Tyrosine phosphosites in mouse primary CD4+ T cells 2 minutes after TCR cross-linking versus unstimulated

Expanded CD4+ T cells from mouse lymph nodes and spleen received 120 seconds of TCR stimulation, delivered by streptavidin cross-linking of biotinylated anti-CD3 and anti-CD4 antibodies, and were compared with unstimulated cells. Phosphopeptides were enriched with TiO2 and then an anti-phosphotyrosine antibody before label-free mass spectrometry. A few serine sites that were carried through the enrichment are also quantified.

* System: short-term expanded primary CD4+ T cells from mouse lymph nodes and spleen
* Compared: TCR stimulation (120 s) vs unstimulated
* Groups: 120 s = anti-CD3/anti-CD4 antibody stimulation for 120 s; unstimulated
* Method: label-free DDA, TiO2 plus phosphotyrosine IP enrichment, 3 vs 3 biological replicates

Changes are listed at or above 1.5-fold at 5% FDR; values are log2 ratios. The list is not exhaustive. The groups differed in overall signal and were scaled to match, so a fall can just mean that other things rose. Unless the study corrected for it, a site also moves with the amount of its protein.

Of 76 phosphorylation sites compared, 22 were higher and 23 lower in “120 s” than in “unstimulated”.

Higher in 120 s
* Mapk3 Y205, Mitogen-activated protein kinase 3 [Q63844]  +5.6, q=0.0002
* Cd3e Y181, T-cell surface glycoprotein CD3 epsilon chain [P22646]  +4.8, q=3e-06
* Cd3d Y149, T-cell surface glycoprotein CD3 delta chain [P04235]  +4.7, q=0.0001
* Ubash3a Y9, Ubiquitin-associated and SH3 domain-containing protein A [Q3V3E1]  +4.3, q=0.0003
* Cd247 Y142, T-cell surface glycoprotein CD3 zeta chain [P24161]  +3.9, q=0.0005
* Cbl Y672, E3 ubiquitin-protein ligase CBL [P22682]  +3.5, q=0.0002
* Rbck1 Y328, RanBP-type and C3HC4-type zinc finger-containing protein 1 [Q9WUB0]  +2.9, q=0.0006
* Nck1 Y105, SH2/SH3 adapter protein Nck1 [Q99M51]  +1.8, q=0.0005
* Mapk14 Y182, Mitogen-activated protein kinase 14 [P47811]  +1.6, q=0.0008
* Tnk2 Y842, Activated CDC42 kinase 1 [O54967]  +1.4, q=0.004
* Itsn2 Y554, Intersectin-2 [Q9Z0R6]  +1.3, q=0.003
* Inpp5d Y868, Phosphatidylinositol 3,4,5-trisphosphate 5-phosphatase 1 [Q9ES52]  +1.2, q=0.01
* Cd5 Y452, T-cell surface glycoprotein CD5 [P13379]  +1.2, q=0.01
* Pxn Y118, Paxillin [Q8VI36]  +1.2, q=0.01
* Ptpn6 Y536, Tyrosine-protein phosphatase non-receptor type 6 [P29351]  +1.1, q=0.01
* Stat4 Y694, Signal transducer and activator of transcription 4 [P42228]  +1.1, q=0.02
* Septin1 Y5, Septin-1 [P42209]  +1.1, q=0.008
* Lime1 Y137, Lck-interacting transmembrane adapter 1 [Q9EQR5]  +1.0, q=0.01
* Lime1 Y175, Lck-interacting transmembrane adapter 1 [Q9EQR5]  +1.0, q=0.009
* Stat6 Y641, Signal transducer and transcription activator 6 [P52633]  +0.8, q=0.02
* Lck Y394, Proto-oncogene tyrosine-protein kinase LCK [P06240]  +0.8, q=0.05
* Lime1 Y207, Lck-interacting transmembrane adapter 1 [Q9EQR5]  +0.8, q=0.05

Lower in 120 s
* Sit1 Y73, Signaling threshold-regulating transmembrane adapter 1 [Q8C503]  -1.4, q=0.003
* Cd84 Y265, SLAM family member 5 [Q18PI6]  -1.4, q=0.009
* Hipk3 Y359, Homeodomain-interacting protein kinase 3 [Q9ERH7]  -1.2, q=0.01
* Vasp Y39, Vasodilator-stimulated phosphoprotein [P70460]  -1.2, q=0.01
* Actr10 Y4, Actin-related protein 10 [Q9QZB7]  -1.2, q=0.03
* Pgk1 Y196, Phosphoglycerate kinase 1 [P09411]  -1.1, q=0.003
* Slamf6 Y319, SLAM family member 6 [Q9ET39]  -1.1, q=0.01
* Cfl1 S3, Cofilin-1 [P18760]  -1.1, q=0.01
* Pa2g4 S2, Proliferation-associated protein 2G4 [P50580]  -1.1, q=0.02
* Shmt1 Y28, Serine hydroxymethyltransferase, cytosolic [P50431]  -1.0, q=0.02
* Prdx1 Y10, Peroxiredoxin-1 [P35700]  -1.0, q=0.009
* Rpsa Y139, Small ribosomal subunit protein uS2 [P14206]  -1.0, q=0.009
* Gpx1 Y147, Glutathione peroxidase 1 [P11352]  -0.9, q=0.009
* Snrnp70 Y126, U1 small nuclear ribonucleoprotein 70 kDa [Q62376]  -0.9, q=0.01
* Cdk1 Y19, Cyclin-dependent kinase 1 [P11440]  -0.9, q=0.01
* Skap1 Y142, Src kinase-associated phosphoprotein 1 [Q3UUV5]  -0.9, q=0.01
* Gapdh Y316, Glyceraldehyde-3-phosphate dehydrogenase [P16858]  -0.8, q=0.04
* Nfkb1 Y238, Nuclear factor NF-kappa-B p105 subunit [P25799]  -0.7, q=0.02
* Prp4k Y849, Serine/threonine-protein kinase PRP4 homolog [Q61136]  -0.7, q=0.03
* Jak2 Y570, Tyrosine-protein kinase JAK2 [Q62120]  -0.6, q=0.05
* Cdk1 T14, Cyclin-dependent kinase 1 [P11440]  -0.6, q=0.05
* Ptpra Y825, Receptor-type tyrosine-protein phosphatase alpha [P18052]  -0.6, q=0.05
* Atp1a1 Y260, Sodium/potassium-transporting ATPase subunit alpha-1 [Q8VDN2]  -0.6, q=0.05

At two minutes, ERK1 Y205 shows its strongest gain of the time course, and increases extend to the Lck activation-loop tyrosine Y394, three sites on the adaptor LIME1, CD5, paxillin, STAT4 and intersectin-2. Decreases include sites on the inhibitory adaptor SIT1, the SLAM receptors CD84 and SLAMF6, VASP, Cdk1 T14 and Y19, and abundant enzymes such as Pgk1 and Gapdh.